Title: Gallus gallus CTPS2 (CTP synthase 2) [Q5F3Z1]

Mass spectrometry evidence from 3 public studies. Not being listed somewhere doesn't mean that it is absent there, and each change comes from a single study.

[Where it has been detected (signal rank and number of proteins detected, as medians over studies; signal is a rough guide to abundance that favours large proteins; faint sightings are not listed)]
midbrain; #1800 of 5800 (1 study)
liver; #1900 of 5300 (1 study)
DT40 cells; #3700 of 6100 (1 study)